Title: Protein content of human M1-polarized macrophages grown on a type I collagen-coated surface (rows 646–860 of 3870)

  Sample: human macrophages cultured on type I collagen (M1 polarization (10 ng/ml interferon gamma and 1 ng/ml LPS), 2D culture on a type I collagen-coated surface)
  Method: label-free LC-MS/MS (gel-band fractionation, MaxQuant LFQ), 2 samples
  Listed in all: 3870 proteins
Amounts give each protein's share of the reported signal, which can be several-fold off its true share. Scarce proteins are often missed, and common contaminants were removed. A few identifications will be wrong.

gene	accession	protein	share (%)	detected_in
RAB21	Q9UL25	Ras-related protein Rab-21	0.026	2/2
ILF3	Q12906	Interleukin enhancer-binding factor 3	0.026	2/2
PRDX4	Q13162	Peroxiredoxin-4	0.026	2/2
HNRNPUL2	Q1KMD3	Heterogeneous nuclear ribonucleoprotein U-like protein 2	0.026	2/2
TMEM33	P57088	Transmembrane protein 33	0.026	2/2
ATP6V1D	Q9Y5K8	V-type proton ATPase subunit D	0.026	2/2
BID	P55957	BH3-interacting domain death agonist	0.026	2/2
C1QC	P02747	Complement C1q subcomponent subunit C	0.026	2/2
SNX5	Q9Y5X3	Sorting nexin-5	0.026	2/2
FKBP2	P26885	Peptidyl-prolyl cis-trans isomerase FKBP2	0.026	2/2
HSPH1	Q92598	Heat shock protein 105 kDa	0.026	2/2
NANS	Q9NR45	N-acetylneuraminate-9-phosphate synthase	0.026	2/2
PSMB9	P28065	Proteasome subunit beta type-9	0.026	2/2
CSRP1	P21291	Cysteine and glycine-rich protein 1	0.026	2/2
LGALS9	O00182	Galectin-9	0.026	2/2
PPP2CA	P67775	Serine/threonine-protein phosphatase 2A catalytic subunit alpha isoform	0.026	2/2
SEPTIN7	Q16181	Septin-7	0.025	2/2
ABHD12	Q8N2K0	Lysophosphatidylserine lipase ABHD12	0.025	2/2
ARF4	P18085	ADP-ribosylation factor 4	0.025	2/2
ESD	P10768	S-formylglutathione hydrolase	0.025	2/2
TOM1	O60784	Target of Myb1 membrane trafficking protein	0.025	2/2
RAB8B	Q92930	Ras-related protein Rab-8B	0.025	2/2
NPM1	P06748	Nucleophosmin	0.025	2/2
ILF2	Q12905	Interleukin enhancer-binding factor 2	0.025	2/2
SEPTIN2	Q15019	Septin-2	0.025	2/2
PSMD2	Q13200	26S proteasome non-ATPase regulatory subunit 2	0.025	2/2
STXBP2	Q15833	Syntaxin-binding protein 2	0.025	2/2
PYGB	P11216	Glycogen phosphorylase, brain form	0.025	2/2
ATP5F1C	P36542	ATP synthase F(1) complex subunit gamma, mitochondrial	0.025	2/2
CISD2	Q8N5K1	CDGSH iron-sulfur domain-containing protein 2	0.025	2/2
HNRNPF	P52597	Heterogeneous nuclear ribonucleoprotein F	0.025	2/2
PAK2	Q13177	Serine/threonine-protein kinase PAK 2	0.025	2/2
SHTN1	A0MZ66	Shootin-1	0.025	2/2
B2M	P61769	Beta-2-microglobulin	0.025	2/2
PI4K2A	Q9BTU6	Phosphatidylinositol 4-kinase type 2-alpha	0.025	2/2
TMX1	Q9H3N1	Thioredoxin-related transmembrane protein 1	0.025	2/2
DUSP3	P51452	Dual specificity protein phosphatase 3	0.025	2/2
CACYBP	Q9HB71	Calcyclin-binding protein	0.025	2/2
DOCK4	Q8N1I0	Dedicator of cytokinesis protein 4	0.025	2/2
NAE1	Q13564	NEDD8-activating enzyme E1 regulatory subunit	0.025	2/2
QARS1	P47897	Glutamine--tRNA ligase	0.025	2/2
RPS20	P60866	Small ribosomal subunit protein uS10	0.025	2/2
RARS1	P54136	Arginine--tRNA ligase, cytoplasmic	0.024	2/2
ATP5MF	P56134	ATP synthase F(0) complex subunit f, mitochondrial	0.024	2/2
KARS1	Q15046	Lysine--tRNA ligase	0.024	2/2
SFPQ	P23246	Splicing factor, proline- and glutamine-rich	0.024	2/2
MLEC	Q14165	Malectin	0.024	2/2
USP5	P45974	Ubiquitin carboxyl-terminal hydrolase 5	0.024	2/2
RPL36	Q9Y3U8	Large ribosomal subunit protein eL36	0.024	2/2
GLG1	Q92896	Golgi apparatus protein 1	0.024	2/2
PTGES3	Q15185	Prostaglandin E synthase 3	0.024	2/2
HNMT	P50135	Histamine N-methyltransferase	0.024	2/2
EZR	P15311	Ezrin	0.024	2/2
LARS1	Q9P2J5	Leucine--tRNA ligase, cytoplasmic	0.024	2/2
NIBAN2	Q96TA1	Protein Niban 2	0.024	2/2
SF3B1	O75533	Splicing factor 3B subunit 1	0.024	2/2
RPL13	P26373	Large ribosomal subunit protein eL13	0.024	2/2
PEPD	P12955	Xaa-Pro dipeptidase	0.024	2/2
LRRC59	Q96AG4	Leucine-rich repeat-containing protein 59	0.024	2/2
RTN3	B7Z4M1	Reticulon	0.024	2/2
AIF1	P55008	Allograft inflammatory factor 1	0.024	2/2
RAB31	Q13636	Ras-related protein Rab-31	0.023	2/2
SNRPD2	P62316	Small nuclear ribonucleoprotein Sm D2	0.023	2/2
AARS1	P49588	Alanine--tRNA ligase, cytoplasmic	0.023	2/2
PFKP	Q01813	ATP-dependent 6-phosphofructokinase, platelet type	0.023	2/2
GDI1	P31150	Rab GDP dissociation inhibitor alpha	0.023	2/2
ANKFY1	Q9P2R3	Rabankyrin-5	0.023	2/2
MTDH	Q86UE4	Protein LYRIC	0.023	2/2
GOT2	P00505	Aspartate aminotransferase, mitochondrial	0.023	2/2
XPNPEP1	Q9NQW7	Xaa-Pro aminopeptidase 1	0.023	2/2
LAMTOR1	Q6IAA8	Ragulator complex protein LAMTOR1	0.023	2/2
ACAT1	P24752	Acetyl-CoA acetyltransferase, mitochondrial	0.023	2/2
APOL2	Q9BQE5	Apolipoprotein L2	0.023	2/2
NIBAN1	Q9BZQ8	Protein Niban 1	0.023	2/2
RPS26/RPS26P11	P62854	Small ribosomal subunit protein eS26	0.023	2/2
TMPO	P42167	Lamina-associated polypeptide 2, isoforms beta/gamma	0.023	2/2
ARCN1	P48444	Coatomer subunit delta	0.023	2/2
DLST	P36957	Dihydrolipoyllysine-residue succinyltransferase component of 2-oxoglutarate dehydrogenase complex, mitochondrial	0.023	2/2
HTT	P42858	Huntingtin	0.023	2/2
CPPED1	Q9BRF8	Serine/threonine-protein phosphatase CPPED1	0.023	2/2
ADA	P00813	Adenosine deaminase	0.023	2/2
NOMO2/NOMO3	Q5JPE7	BOS complex subunit NOMO2	0.023	2/2
ARRB1	P49407	Beta-arrestin-1	0.023	2/2
PTPN1	P18031	Tyrosine-protein phosphatase non-receptor type 1	0.023	2/2
ATP2B1	P20020	Plasma membrane calcium-transporting ATPase 1	0.023	2/2
GSS	P48637	Glutathione synthetase	0.023	2/2
HMOX1	P09601	Heme oxygenase 1	0.023	2/2
ALDH16A1	Q8IZ83	Aldehyde dehydrogenase family 16 member A1	0.023	2/2
MIA2/CTAGE1	Q96PC5	Melanoma inhibitory activity protein 2	0.022	2/2
UBA6	A0AVT1	Ubiquitin-like modifier-activating enzyme 6	0.022	2/2
SSBP1	Q04837	Single-stranded DNA-binding protein, mitochondrial	0.022	2/2
RPL11	P62913	Large ribosomal subunit protein uL5	0.022	2/2
COX5B	P10606	Cytochrome c oxidase subunit 5B, mitochondrial	0.022	2/2
CSK	P41240	Tyrosine-protein kinase CSK	0.022	2/2
DDB1	Q16531	DNA damage-binding protein 1	0.022	2/2
CYC1	P08574	Cytochrome c1, heme protein, mitochondrial	0.022	2/2
GIMAP5	Q96F15	GTPase IMAP family member 5	0.022	2/2
ATG7	O95352	Ubiquitin-like modifier-activating enzyme ATG7	0.022	2/2
TMEM109	Q9BVC6	Voltage-gated monoatomic cation channel TMEM109	0.022	2/2
ARHGAP1	Q07960	Rho GTPase-activating protein 1	0.022	2/2
SNRPD3	P62318	Small nuclear ribonucleoprotein Sm D3	0.022	2/2
PML	P29590	Protein PML	0.022	2/2
GLB1	P16278	Beta-galactosidase	0.022	2/2
CASP1	P29466	Caspase-1	0.022	2/2
SULT1A1/SULT1A2	P50225	Sulfotransferase 1A1	0.022	2/2
SYNGR2	O43760	Synaptogyrin-2	0.022	2/2
PSMC6	P62333	26S proteasome regulatory subunit 10B	0.022	2/2
PLCG2	P16885	1-phosphatidylinositol 4,5-bisphosphate phosphodiesterase gamma-2	0.022	2/2
SOD1	P00441	Superoxide dismutase [Cu-Zn]	0.022	2/2
SEC24C	P53992	Protein transport protein Sec24C	0.022	2/2
HNRNPL	P14866	Heterogeneous nuclear ribonucleoprotein L	0.022	2/2
ATIC	P31939	Bifunctional purine biosynthesis protein ATIC	0.022	2/2
RPL10	P27635	Large ribosomal subunit protein uL16	0.022	2/2
MYH10	P35580	Myosin-10	0.022	1/2
PSMD11	O00231	26S proteasome non-ATPase regulatory subunit 11	0.022	2/2
KHSRP	Q92945	Far upstream element-binding protein 2	0.022	2/2
PTPRE	P23469	Receptor-type tyrosine-protein phosphatase epsilon	0.022	2/2
EHBP1L1	Q8N3D4	EH domain-binding protein 1-like protein 1	0.022	2/2
HUWE1	Q7Z6Z7	E3 ubiquitin-protein ligase HUWE1	0.022	2/2
TSPO	P30536	Translocator protein	0.022	2/2
EPS15	P42566	Epidermal growth factor receptor substrate 15	0.022	2/2
PACSIN2	Q9UNF0	Protein kinase C and casein kinase substrate in neurons protein 2	0.021	2/2
ACP1	P24666	Low molecular weight phosphotyrosine protein phosphatase	0.021	2/2
VAMP3	Q15836	Vesicle-associated membrane protein 3	0.021	2/2
EIF2S1	P05198	Eukaryotic translation initiation factor 2 subunit 1	0.021	2/2
UBE2D3/UBE2D2	P61077	Ubiquitin-conjugating enzyme E2 D3	0.021	2/2
STX7	O15400	Syntaxin-7	0.021	2/2
IFI16	Q16666	Gamma-interferon-inducible protein 16	0.021	2/2
SNRPD1	P62314	Small nuclear ribonucleoprotein Sm D1	0.021	2/2
XPO1	O14980	Exportin-1	0.021	2/2
RAP2C	Q9Y3L5	Ras-related protein Rap-2c	0.021	2/2
RAB5A	P20339	Ras-related protein Rab-5A	0.021	2/2
STK10	O94804	Serine/threonine-protein kinase 10	0.021	2/2
ADPGK	Q9BRR6	ADP-dependent glucokinase	0.021	2/2
C1QBP	Q07021	Complement component 1 Q subcomponent-binding protein, mitochondrial	0.021	2/2
AIFM1	O95831	Apoptosis-inducing factor 1, mitochondrial	0.021	2/2
INPP5D	Q92835	Phosphatidylinositol 3,4,5-trisphosphate 5-phosphatase 1	0.021	2/2
CTSL	P07711	Procathepsin L	0.021	2/2
SRI	P30626	Sorcin	0.021	2/2
ARL8B	Q9NVJ2	ADP-ribosylation factor-like protein 8B	0.021	2/2
ATP5MK	Q96IX5	ATP synthase F(0) complex subunit k, mitochondrial	0.021	2/2
DBI	P07108	Acyl-CoA-binding protein	0.021	2/2
MTCH2	Q9Y6C9	Mitochondrial carrier homolog 2	0.021	2/2
HPCAL1	P37235	Hippocalcin-like protein 1	0.021	2/2
RPL32	P62910	Large ribosomal subunit protein eL32	0.021	2/2
SRC	P12931	Proto-oncogene tyrosine-protein kinase Src	0.021	2/2
PSMC1	P62191	26S proteasome regulatory subunit 4	0.021	2/2
TMED9	Q9BVK6	Transmembrane emp24 domain-containing protein 9	0.021	2/2
EML4	Q9HC35	Echinoderm microtubule-associated protein-like 4	0.021	2/2
TYROBP	O43914	TYRO protein tyrosine kinase-binding protein	0.021	2/2
PEA15	Q15121	Astrocytic phosphoprotein PEA-15	0.02	2/2
ARHGEF2	Q92974	Rho guanine nucleotide exchange factor 2	0.02	2/2
SEPTIN9	Q9UHD8	Septin-9	0.02	2/2
GNAI3	P08754	Guanine nucleotide-binding protein G(i) subunit alpha-3	0.02	2/2
RPL28	P46779	Large ribosomal subunit protein eL28	0.02	2/2
DAD1	P61803	Dolichyl-diphosphooligosaccharide--protein glycosyltransferase subunit DAD1	0.02	2/2
GK/GK3	P32189	Glycerol kinase	0.02	2/2
RPLP1	P05386	Large ribosomal subunit protein P1	0.02	2/2
RDX	P35241	Radixin	0.02	2/2
TPM4	P67936	Tropomyosin alpha-4 chain	0.02	2/2
DNM1L	O00429	Dynamin-1-like protein	0.02	2/2
ISG15	P05161	Ubiquitin-like protein ISG15	0.02	2/2
CELSR3	Q9NYQ7	Cadherin EGF LAG seven-pass G-type receptor 3	0.02	1/2
HADH	Q16836	Hydroxyacyl-coenzyme A dehydrogenase, mitochondrial	0.02	2/2
AP1G1	O43747	AP-1 complex subunit gamma-1	0.02	2/2
NACA	Q13765	Nascent polypeptide-associated complex subunit alpha	0.02	2/2
EIF3B	P55884	Eukaryotic translation initiation factor 3 subunit B	0.02	2/2
ACSL3	O95573	Fatty acid CoA ligase Acsl3	0.02	2/2
LPXN	O60711	Leupaxin	0.02	2/2
PSMC3	P17980	26S proteasome regulatory subunit 6A	0.02	2/2
ACOT9	Q9Y305	Acyl-coenzyme A thioesterase 9, mitochondrial	0.02	2/2
DOCK10	Q96BY6	Dedicator of cytokinesis protein 10	0.02	2/2
DNAJC3	Q13217	DnaJ homolog subfamily C member 3	0.02	2/2
MGLL	Q99685	Monoglyceride lipase	0.02	2/2
CHCHD3	Q9NX63	MICOS complex subunit MIC19	0.02	2/2
PDHB	P11177	Pyruvate dehydrogenase E1 component subunit beta, mitochondrial	0.02	2/2
RSU1	Q15404	Ras suppressor protein 1	0.02	2/2
RIGI	O95786	Antiviral innate immune response receptor RIG-I	0.02	2/2
MATR3	P43243	Matrin-3	0.02	2/2
ITGA5	P08648	Integrin alpha-5	0.02	2/2
DPM1	O60762	Dolichol-phosphate mannosyltransferase subunit 1	0.019	2/2
GMIP	Q9P107	GEM-interacting protein	0.019	2/2
AGPS	O00116	Alkyldihydroxyacetonephosphate synthase, peroxisomal	0.019	2/2
CD47	Q08722	Leukocyte surface antigen CD47	0.019	2/2
BAX	Q07812	Apoptosis regulator BAX	0.019	2/2
PLSCR1	O15162	Phospholipid scramblase 1	0.019	2/2
HCK	P08631	Tyrosine-protein kinase HCK	0.019	2/2
RPS28	P62857	Small ribosomal subunit protein eS28	0.019	2/2
HINT1	P49773	Adenosine 5'-monophosphoramidase HINT1	0.019	2/2
TXNL1	O43396	Thioredoxin-like protein 1	0.019	2/2
GMFB	P60983	Glia maturation factor beta	0.019	2/2
APOE	P02649	Apolipoprotein E	0.019	2/2
BSG	P35613	Basigin	0.019	2/2
ACP2	P11117	Lysosomal acid phosphatase	0.019	2/2
RPS24	P62847	Small ribosomal subunit protein eS24	0.019	2/2
ALDH3A2	P51648	Aldehyde dehydrogenase family 3 member A2	0.019	2/2
CYB5R1	Q9UHQ9	NADH-cytochrome b5 reductase 1	0.019	2/2
OAS2	P29728	2'-5'-oligoadenylate synthase 2	0.019	2/2
H6PD	O95479	GDH/6PGL endoplasmic bifunctional protein	0.019	2/2
CNP	P09543	2',3'-cyclic-nucleotide 3'-phosphodiesterase	0.019	2/2
SYK	P43405	Tyrosine-protein kinase SYK	0.019	2/2
OAS3	Q9Y6K5	2'-5'-oligoadenylate synthase 3	0.019	2/2
WASF2	Q9Y6W5	Actin-binding protein WASF2	0.019	2/2
GET3	O43681	ATPase GET3	0.019	2/2
PPP1R18	Q6NYC8	Phostensin	0.019	2/2
AP2S1	P53680	AP-2 complex subunit sigma	0.019	2/2
PKN1	Q16512	Serine/threonine-protein kinase N1	0.019	2/2
ACO1	P21399	Cytoplasmic aconitate hydratase	0.019	2/2
ARHGAP45	Q92619	Rho GTPase-activating protein 45	0.019	2/2
EIF6	P56537	Eukaryotic translation initiation factor 6	0.019	2/2
RPL3	P39023	Large ribosomal subunit protein uL3	0.019	2/2
PLP2	Q04941	Proteolipid protein 2	0.019	2/2
STX12	Q86Y82	Syntaxin-12	0.019	2/2
SLC25A1	P53007	Tricarboxylate transport protein, mitochondrial	0.018	2/2
ITGB1	P05556	Integrin beta-1	0.018	2/2